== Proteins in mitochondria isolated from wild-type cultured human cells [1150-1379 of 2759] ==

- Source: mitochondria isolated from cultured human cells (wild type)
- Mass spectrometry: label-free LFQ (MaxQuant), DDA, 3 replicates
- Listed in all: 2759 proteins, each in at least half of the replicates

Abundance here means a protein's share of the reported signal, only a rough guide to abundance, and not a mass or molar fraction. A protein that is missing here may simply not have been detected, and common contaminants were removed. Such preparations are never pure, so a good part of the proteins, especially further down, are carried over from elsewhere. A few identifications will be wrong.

- KIF4A – Chromosome-associated kinesin KIF4A	120 ppm, known location: nucleus and cytoplasm
- TIMM8A – Mitochondrial import inner membrane translocase subunit Tim8 A	120 ppm, known location: mitochondrion
- EIF3L – Eukaryotic translation initiation factor 3 subunit L	120 ppm, known location: cytoplasm
- ST13/ST13P4/ST13P5 – Hsc70-interacting protein	120 ppm, known location: cytoplasm
- SMC2 – Structural maintenance of chromosomes protein 2	120 ppm, known location: nucleus and cytoplasm
- LIPA – Lysosomal acid lipase/cholesteryl ester hydrolase	120 ppm, known location: lysosome
- NAPA – Alpha-soluble NSF attachment protein	120 ppm, known location: cell membrane
- TAF15 – TATA-binding protein-associated factor 2N	120 ppm, known location: nucleus and cytoplasm
- CTTN – Src substrate cortactin	120 ppm, known location: cytoplasm and cytoskeleton
- FADS2 – Acyl-CoA 6-desaturase	120 ppm, known location: endoplasmic reticulum
- RMDN1 – Regulator of microtubule dynamics protein 1	110 ppm, known location: cytoplasm and cytoskeleton
- PFKP – ATP-dependent 6-phosphofructokinase, platelet type	110 ppm, known location: cytoplasm
- ACOX1 – Peroxisomal acyl-coenzyme A oxidase 1	110 ppm, known location: peroxisome
- SLC25A12 – Electrogenic aspartate/glutamate antiporter SLC25A12, mitochondrial	110 ppm, known location: mitochondrion
- CNBP – CCHC-type zinc finger nucleic acid binding protein	110 ppm, known location: nucleus and cytoplasm
- STT3B – Dolichyl-diphosphooligosaccharide--protein glycosyltransferase subunit STT3B	110 ppm, known location: endoplasmic reticulum
- NUDT21 – Cleavage and polyadenylation specificity factor subunit 5	110 ppm, known location: nucleus and cytoplasm
- ACSS1 – Acetyl-coenzyme A synthetase 2-like, mitochondrial	110 ppm, known location: mitochondrion
- NPC1 – NPC intracellular cholesterol transporter 1	110 ppm, known location: late endosome membrane and lysosome
- GNPAT – Dihydroxyacetone phosphate acyltransferase	110 ppm, known location: peroxisome
- SLC38A2 – Sodium-coupled neutral amino acid symporter 2	110 ppm, known location: cell membrane
- MAVS – Mitochondrial antiviral-signaling protein	110 ppm, known location: mitochondrion and peroxisome
- EEA1 – Early endosome antigen 1	110 ppm, known location: cytoplasm and early endosome membrane
- BAZ1A – Bromodomain adjacent to zinc finger domain protein 1A	110 ppm, known location: nucleus
- DDT/DDTL – D-dopachrome decarboxylase	110 ppm, known location: cytoplasm
- CD276 – CD276 antigen	110 ppm, known location: membrane
- QRSL1 – Glutamyl-tRNA(Gln) amidotransferase subunit A, mitochondrial	110 ppm, known location: mitochondrion
- SLC7A5 – Large neutral amino acids transporter small subunit 1	110 ppm, known location: apical cell membrane and cell membrane
- ISCU – Iron-sulfur cluster assembly enzyme ISCU	110 ppm, known location: mitochondrion and cytoplasm
- STMN1/STMN2 – Stathmin	110 ppm, known location: cytoplasm and cytoskeleton
- NUP98 – Nuclear pore complex protein Nup98-Nup96	110 ppm, known location: nucleus and nuclear pore complex
- GOLIM4 – Golgi integral membrane protein 4	110 ppm, known location: Golgi and endosome membrane
- CAPRIN1 – Caprin-1	110 ppm, known location: cytoplasm and cytoplasmic ribonucleoprotein granule
- KGD4 – Alpha-ketoglutarate dehydrogenase component 4	110 ppm, known location: mitochondrion
- TIMM21 – Mitochondrial import inner membrane translocase subunit Tim21	110 ppm, known location: mitochondrion
- SFXN4 – Sideroflexin-4	110 ppm, known location: mitochondrion
- NCAM1 – Neural cell adhesion molecule 1	110 ppm, known location: cell membrane and secreted
- PDK3 – [Pyruvate dehydrogenase (acetyl-transferring)] kinase isozyme 3, mitochondrial	110 ppm, known location: mitochondrion
- SNX3 – Sorting nexin-3	110 ppm, known location: early endosome and cytoplasmic vesicle
- FKBP11 – Peptidyl-prolyl cis-trans isomerase FKBP11	110 ppm, known location: membrane
- MARCHF5 – E3 ubiquitin-protein ligase MARCHF5	110 ppm, known location: mitochondrion and endoplasmic reticulum
- RNASET2 – Ribonuclease T2	110 ppm, known location: secreted and lysosome
- NDUFB7 – NADH dehydrogenase [ubiquinone] 1 beta subcomplex subunit 7	110 ppm, known location: mitochondrion
- PSMC4 – 26S proteasome regulatory subunit 6B	110 ppm, known location: cytoplasm and nucleus
- CYFIP2 – Cytoplasmic FMR1-interacting protein 2	110 ppm, known location: cytoplasm and nucleus
- RALY – RNA-binding protein Raly	110 ppm, known location: nucleus
- HCFC1 – Host cell factor 1	110 ppm, known location: cytoplasm and nucleus
- NAXE – NAD(P)H-hydrate epimerase	110 ppm, known location: mitochondrion and secreted
- GALNT7 – N-acetylgalactosaminyltransferase 7	110 ppm, known location: Golgi
- PBRM1 – Protein polybromo-1	110 ppm, known location: nucleus
- PLBD2 – Putative phospholipase B-like 2	110 ppm, known location: lysosome
- RPS11 – Small ribosomal subunit protein uS17	110 ppm, known location: cytoplasm and nucleus
- DCTN1 – Dynactin subunit 1	110 ppm, known location: cytoplasm and cytoskeleton
- CDC5L – Cell division cycle 5-like protein	110 ppm, known location: nucleus and cytoplasm
- RECQL – ATP-dependent DNA helicase Q1	110 ppm, known location: nucleus
- CNN3 – Calponin-3	110 ppm
- HSPA4 – Heat shock 70 kDa protein 4	110 ppm, known location: cytoplasm
- VARS2 – Valine--tRNA ligase, mitochondrial	110 ppm, known location: mitochondrion
- STAU1 – Double-stranded RNA-binding protein Staufen homolog 1	110 ppm, known location: cytoplasm and rough endoplasmic reticulum
- CD2AP – CD2-associated protein	110 ppm, known location: cytoplasm and cytoskeleton
- MAP4 – Microtubule-associated protein 4	110 ppm, known location: cytoplasm and cytoskeleton
- CDKAL1 – Threonylcarbamoyladenosine tRNA methylthiotransferase	110 ppm, known location: endoplasmic reticulum
- FAHD2A/FAHD2B – Oxaloacetate tautomerase FAHD2A, mitochondrial	110 ppm, known location: mitochondrion
- AHSA1 – Activator of 90 kDa heat shock protein ATPase homolog 1	110 ppm, known location: cytoplasm and cytosol
- ARID1A – AT-rich interactive domain-containing protein 1A	110 ppm, known location: nucleus
- EMC2 – ER membrane protein complex subunit 2	110 ppm, known location: endoplasmic reticulum
- ITGA2 – Integrin alpha-2	110 ppm, known location: membrane
- GNA13 – Guanine nucleotide-binding protein subunit alpha-13	110 ppm, known location: cell membrane and melanosome
- WDR6 – tRNA (34-2'-O)-methyltransferase regulator WDR6	110 ppm, known location: cytoplasm
- NOP2 – 28S rRNA (cytosine(4447)-C(5))-methyltransferase	110 ppm, known location: nucleus and nucleolus
- COX7A2L – Cytochrome c oxidase subunit 7A2-like, mitochondrial	110 ppm, known location: mitochondrion
- PTPN13 – Tyrosine-protein phosphatase non-receptor type 13	110 ppm, known location: cytoplasm and cytoskeleton
- LCP1 – Plastin-2	110 ppm, known location: cytoplasm and cytoskeleton
- GMPS – GMP synthase [glutamine-hydrolyzing]	110 ppm, known location: cytoplasm and cytosol
- PABPC4 – Polyadenylate-binding protein 4	100 ppm, known location: cytoplasm
- GRN – Progranulin	100 ppm, known location: secreted and lysosome
- SKP1 – S-phase kinase-associated protein 1	100 ppm
- MBNL1/MBNL2 – Muscleblind-like protein 1	100 ppm, known location: nucleus and cytoplasm
- CMC1 – COX assembly mitochondrial protein homolog	100 ppm, known location: mitochondrion
- ATXN10 – Ataxin-10	100 ppm, known location: cytoplasm and perinuclear region
- EIF2S2 – Eukaryotic translation initiation factor 2 subunit 2	100 ppm, known location: cytoplasm and cytosol
- HDGF – Hepatoma-derived growth factor	100 ppm, known location: nucleus and cytoplasm
- FARP1 – FERM, ARHGEF and pleckstrin domain-containing protein 1	100 ppm, known location: cell membrane and synapse
- ARF6 – ADP-ribosylation factor 6	100 ppm, known location: cytoplasm and cytosol
- ILVBL – 2-hydroxyacyl-CoA lyase 2	100 ppm, known location: endoplasmic reticulum
- IPO4 – Importin-4	100 ppm, known location: cytoplasm and nucleus
- TSPAN6 – Tetraspanin-6	100 ppm, known location: membrane
- STRAP – Serine-threonine kinase receptor-associated protein	100 ppm, known location: cytoplasm and nucleus
- PCCA – Propionyl-CoA carboxylase alpha chain, mitochondrial	100 ppm, known location: mitochondrion
- MPP7 – MAGUK p55 subfamily member 7	100 ppm, known location: membrane and lateral cell membrane
- UGGT1 – UDP-glucose:glycoprotein glucosyltransferase 1	100 ppm, known location: endoplasmic reticulum
- AGFG1 – Arf-GAP domain and FG repeat-containing protein 1	100 ppm, known location: nucleus and cytoplasmic vesicle
- TMED4 – Transmembrane emp24 domain-containing protein 4	100 ppm, known location: endoplasmic reticulum
- SPTLC1 – Serine palmitoyltransferase 1	100 ppm, known location: endoplasmic reticulum
- CMC2 – COX assembly mitochondrial protein 2 homolog	100 ppm, known location: mitochondrion
- ATP13A1 – Endoplasmic reticulum transmembrane helix translocase	100 ppm, known location: endoplasmic reticulum
- CTSL – Procathepsin L	100 ppm, known location: lysosome and apical cell membrane
- DDX39A – ATP-dependent RNA helicase DDX39A	100 ppm, known location: nucleus and cytoplasm
- ATP6V0D1 – V-type proton ATPase subunit d 1	100 ppm, known location: membrane and lysosome
- NDUFB8 – NADH dehydrogenase [ubiquinone] 1 beta subcomplex subunit 8, mitochondrial	99 ppm, known location: mitochondrion
- MCM4 – DNA replication licensing factor MCM4	99 ppm, known location: nucleus and chromosome
- DPYSL5 – Dihydropyrimidinase-related protein 5	99 ppm, known location: cytoplasm
- NCKAP1 – Nck-associated protein 1	99 ppm, known location: cell membrane and cell projection
- NFXL1 – NF-X1-type zinc finger protein NFXL1	99 ppm, known location: membrane
- NCAPD2 – Condensin complex subunit 1	99 ppm, known location: nucleus and cytoplasm
- SEC23B – Protein transport protein Sec23B	99 ppm, known location: cytoplasmic vesicle and copii-coated vesicle membrane
- GCAT – 2-amino-3-ketobutyrate coenzyme A ligase, mitochondrial	99 ppm, known location: mitochondrion and nucleus
- GNA11 – Guanine nucleotide-binding protein subunit alpha-11	99 ppm, known location: cell membrane and cytoplasm
- MTCH1 – Mitochondrial carrier homolog 1	98 ppm, known location: mitochondrion
- STX4 – Syntaxin-4	98 ppm, known location: cell membrane and cell projection
- CELF1 – CUGBP Elav-like family member 1	98 ppm, known location: nucleus and cytoplasm
- MTARC1 – Mitochondrial amidoxime-reducing component 1	98 ppm, known location: mitochondrion and membrane
- CTPS1 – CTP synthase 1	97 ppm, known location: cytoplasm and cytosol
- DTYMK – Thymidylate kinase	97 ppm
- HDAC1 – Histone deacetylase 1	97 ppm, known location: nucleus
- RAE1 – mRNA export factor RAE1	97 ppm, known location: cytoplasm and nucleus
- EMC3 – ER membrane protein complex subunit 3	97 ppm, known location: endoplasmic reticulum
- PEX14 – Peroxisomal membrane protein PEX14	97 ppm, known location: peroxisome
- RRP1B – Ribosomal RNA processing protein 1 homolog B	97 ppm, known location: nucleus and nucleolus
- MRPL48 – Large ribosomal subunit protein mL48	97 ppm, known location: mitochondrion
- FERMT2 – Fermitin family homolog 2	96 ppm, known location: cytoplasm and cell cortex
- PTP4A2 – Protein tyrosine phosphatase type IVA 2	96 ppm, known location: cell membrane and early endosome
- SRSF6 – Serine/arginine-rich splicing factor 6	96 ppm, known location: nucleus
- MRPL55 – Large ribosomal subunit protein mL55	96 ppm, known location: mitochondrion
- EWSR1 – RNA-binding protein EWS	96 ppm, known location: nucleus and cytoplasm
- FUCA2 – Plasma alpha-L-fucosidase	96 ppm, known location: secreted
- YES1 – Tyrosine-protein kinase Yes	96 ppm, known location: cell membrane and cytoplasm
- STXBP3 – Syntaxin-binding protein 3	95 ppm, known location: cytoplasm and cytosol
- TIMM10 – Mitochondrial import inner membrane translocase subunit Tim10	95 ppm, detected in 2 of 3, known location: mitochondrion
- PRCP – Lysosomal Pro-X carboxypeptidase	95 ppm, known location: lysosome
- MRPL35 – Large ribosomal subunit protein bL35m	95 ppm, known location: mitochondrion
- LEMD2 – LEM domain-containing protein 2	95 ppm, known location: nucleus and cytoplasm
- PACSIN3 – Protein kinase C and casein kinase substrate in neurons protein 3	95 ppm, known location: cytoplasm and cell membrane
- DYNLRB1 – Dynein light chain roadblock-type 1	95 ppm, known location: cytoplasm and cytoskeleton
- STAG2 – Cohesin subunit SA-2	95 ppm, known location: nucleus and chromosome
- GARS1 – Glycine--tRNA ligase	95 ppm, known location: cytoplasm and cell projection
- FTH1 – Ferritin heavy chain	94 ppm, known location: cytoplasm and lysosome
- FAR1 – Fatty acyl-CoA reductase 1	94 ppm, known location: peroxisome
- RAP1A – Ras-related protein Rap-1A	94 ppm, known location: cell membrane and cytoplasm
- NDUFA12 – NADH dehydrogenase [ubiquinone] 1 alpha subcomplex subunit 12	94 ppm, known location: mitochondrion
- SLC25A22 – Mitochondrial glutamate carrier 1	94 ppm, known location: mitochondrion
- SNRPA1 – U2 small nuclear ribonucleoprotein A'	94 ppm, known location: nucleus
- SNTB2 – Beta-2-syntrophin	93 ppm, known location: membrane and cytoplasmic vesicle
- BRD2 – Bromodomain-containing protein 2	93 ppm, known location: nucleus and chromosome
- MRPS15 – Small ribosomal subunit protein uS15m	93 ppm, known location: mitochondrion
- STX12 – Syntaxin-12	93 ppm, known location: endosome membrane and Golgi
- DAG1 – Dystroglycan 1	92 ppm, known location: secreted and extracellular space
- MCTS1 – Malignant T-cell-amplified sequence 1	92 ppm, known location: cytoplasm
- HP1BP3 – Heterochromatin protein 1-binding protein 3	92 ppm, known location: nucleus and chromosome
- SRP14 – Signal recognition particle 14 kDa protein	92 ppm, detected in 2 of 3, known location: cytoplasm
- NSUN4 – 5-cytosine rRNA methyltransferase NSUN4	92 ppm, known location: mitochondrion
- SYPL1 – Synaptophysin-like protein 1	92 ppm, known location: cytoplasmic vesicle membrane and melanosome
- NIPBL – Nipped-B-like protein	92 ppm, known location: nucleus and chromosome
- STK26 – Serine/threonine-protein kinase 26	92 ppm, known location: cytoplasm and Golgi
- CALD1 – Caldesmon	91 ppm, known location: cytoplasm and cytoskeleton
- SORD – Sorbitol dehydrogenase	91 ppm, known location: mitochondrion and cell projection
- TUBA1C – Tubulin alpha-1C chain	91 ppm, known location: cytoplasm and cytoskeleton
- TMEM11 – Transmembrane protein 11, mitochondrial	91 ppm, known location: mitochondrion
- CXADR – Coxsackievirus and adenovirus receptor	91 ppm, known location: cell membrane and basolateral cell membrane
- MTFP1 – Mitochondrial fission process protein 1	91 ppm, known location: mitochondrion
- PCCB – Propionyl-CoA carboxylase beta chain, mitochondrial	91 ppm, known location: mitochondrion
- DYNC1LI2 – Cytoplasmic dynein 1 light intermediate chain 2	90 ppm, known location: cytoplasm and cytoskeleton
- DIAPH1 – Protein diaphanous homolog 1	90 ppm, known location: cell membrane and cell projection
- MPRIP – Myosin phosphatase Rho-interacting protein	90 ppm, known location: cytoplasm and cytoskeleton
- ZNF711 – Zinc finger protein 711	90 ppm, known location: nucleus
- NDC1 – Nucleoporin NDC1	90 ppm, known location: nucleus and nuclear pore complex
- RNPS1 – RNA-binding protein with serine-rich domain 1	90 ppm, known location: nucleus and cytoplasm
- CSRP2 – Cysteine and glycine-rich protein 2	90 ppm, known location: nucleus
- CAP1 – Adenylyl cyclase-associated protein 1	89 ppm, known location: cell membrane
- PDCD5 – Programmed cell death protein 5	89 ppm
- MARS2 – Methionine--tRNA ligase, mitochondrial	89 ppm, known location: mitochondrion
- GOLGA3 – Golgin subfamily A member 3	89 ppm, detected in 2 of 3, known location: cytoplasm and Golgi
- NUP54 – Nucleoporin p54	89 ppm, known location: nucleus and nuclear pore complex
- ANP32B – Acidic leucine-rich nuclear phosphoprotein 32 family member B	89 ppm, known location: nucleus and cytoplasm
- SCD – Stearoyl-CoA desaturase	88 ppm, known location: endoplasmic reticulum
- NUCB1 – Nucleobindin-1	88 ppm, known location: Golgi and cytoplasm
- HEATR1 – HEAT repeat-containing protein 1	88 ppm, known location: nucleus and nucleolus
- SNRNP40 – U5 small nuclear ribonucleoprotein 40 kDa protein	88 ppm, known location: nucleus
- HMGA2 – High mobility group protein HMGI-C	87 ppm, known location: nucleus
- SNRPB/SNRPN – Small nuclear ribonucleoprotein-associated proteins B and B'	87 ppm, known location: cytoplasm and cytosol
- ACSF3 – Malonate--CoA ligase ACSF3, mitochondrial	87 ppm, known location: mitochondrion
- MFF – Mitochondrial fission factor	86 ppm, known location: mitochondrion and peroxisome
- SLC25A19 – Mitochondrial thiamine pyrophosphate carrier	86 ppm, known location: mitochondrion
- GOLPH3 – Golgi phosphoprotein 3	86 ppm, known location: Golgi and mitochondrion
- NDUFB5 – NADH dehydrogenase [ubiquinone] 1 beta subcomplex subunit 5, mitochondrial	86 ppm, known location: mitochondrion
- SACM1L – Phosphatidylinositol-3-phosphatase SAC1	86 ppm, known location: endoplasmic reticulum and Golgi
- DYNLT1 – Dynein light chain Tctex-type 1	86 ppm, known location: Golgi and cytoplasm
- COX11 – Cytochrome c oxidase assembly protein COX11, mitochondrial	86 ppm, known location: mitochondrion
- SLC39A14 – Metal cation symporter ZIP14	86 ppm, detected in 2 of 3, known location: cell membrane and apical cell membrane
- RDH13 – Retinol dehydrogenase 13	86 ppm, known location: mitochondrion
- NUP88 – Nuclear pore complex protein Nup88	86 ppm, known location: nucleus and nuclear pore complex
- SCCPDH – Saccharopine dehydrogenase-like oxidoreductase	86 ppm
- PTCD1 – Pentatricopeptide repeat-containing protein 1, mitochondrial	85 ppm, known location: mitochondrion
- HNRNPUL1 – Heterogeneous nuclear ribonucleoprotein U-like protein 1	85 ppm, known location: nucleus
- MYO6 – Unconventional myosin-VI	85 ppm, known location: Golgi and nucleus
- TMTC3 – Protein O-mannosyl-transferase TMTC3	84 ppm, known location: membrane and endoplasmic reticulum
- MRPL21 – Large ribosomal subunit protein bL21m	84 ppm, known location: mitochondrion
- HTRA2 – Serine protease HTRA2, mitochondrial	84 ppm, known location: mitochondrion and endoplasmic reticulum
- LLGL1 – Lethal(2) giant larvae protein homolog 1	84 ppm, known location: early endosome membrane and Golgi
- GATC – Glutamyl-tRNA(Gln) amidotransferase subunit C, mitochondrial	84 ppm, known location: mitochondrion
- IPO7 – Importin-7	84 ppm, known location: cytoplasm and nucleus
- TRIP6 – Thyroid receptor-interacting protein 6	84 ppm, known location: cytoplasm and cytoskeleton
- NUP188 – Nucleoporin NUP188	84 ppm, known location: nucleus and nuclear pore complex
- SEC11A – Signal peptidase complex catalytic subunit SEC11A	83 ppm, known location: endoplasmic reticulum
- EPS15L1 – Epidermal growth factor receptor substrate 15-like 1	83 ppm, known location: cell membrane and nucleus
- MRPL22 – Large ribosomal subunit protein uL22m	83 ppm, known location: mitochondrion
- NECTIN2 – Nectin-2	83 ppm, known location: cell membrane
- IGF2R – Cation-independent mannose-6-phosphate receptor	83 ppm, known location: Golgi and endosome membrane
- SLC27A4 – Long-chain fatty acid transport protein 4	83 ppm, known location: endoplasmic reticulum
- PIP5K1A – Phosphatidylinositol 4-phosphate 5-kinase type-1 alpha	83 ppm, known location: cell membrane and cytoplasm
- LAMTOR5 – Ragulator complex protein LAMTOR5	82 ppm, known location: lysosome and cytoplasm
- EDC4 – Enhancer of mRNA-decapping protein 4	82 ppm, known location: cytoplasm and p-body
- PDS5B – Sister chromatid cohesion protein PDS5 homolog B	82 ppm, known location: nucleus
- PRORP – Mitochondrial ribonuclease P catalytic subunit	82 ppm, known location: mitochondrion
- TBL2 – Transducin beta-like protein 2	81 ppm
- APOOL – MICOS complex subunit MIC27	81 ppm, known location: mitochondrion
- NDUFB4 – NADH dehydrogenase [ubiquinone] 1 beta subcomplex subunit 4	81 ppm, known location: mitochondrion
- SLC4A7 – Sodium bicarbonate cotransporter 3	81 ppm, known location: basolateral cell membrane and apical cell membrane
- PI4K2A – Phosphatidylinositol 4-kinase type 2-alpha	81 ppm, known location: Golgi and membrane raft
- LRP2 – Low-density lipoprotein receptor-related protein 2	81 ppm, known location: apical cell membrane and endosome lumen
- MRRF – Ribosome-recycling factor, mitochondrial	81 ppm, known location: mitochondrion
- MACROD1 – ADP-ribose glycohydrolase MACROD1	81 ppm, known location: nucleus
- EIF3E – Eukaryotic translation initiation factor 3 subunit E	81 ppm, known location: cytoplasm and nucleus
- MT-CO1 – Cytochrome c oxidase subunit 1	81 ppm, known location: mitochondrion
- TBCA – Tubulin-specific chaperone A	80 ppm, known location: cytoplasm and cytoskeleton
- SNRPF – Small nuclear ribonucleoprotein F	80 ppm, known location: cytoplasm and cytosol
- ACSF2 – Medium-chain acyl-CoA ligase ACSF2, mitochondrial	80 ppm, known location: mitochondrion
- CBR1 – Carbonyl reductase [NADPH] 1	80 ppm, known location: cytoplasm
- MCCC1 – Methylcrotonoyl-CoA carboxylase subunit alpha, mitochondrial	80 ppm, known location: mitochondrion
- EIF4G2 – Eukaryotic translation initiation factor 4 gamma 2	80 ppm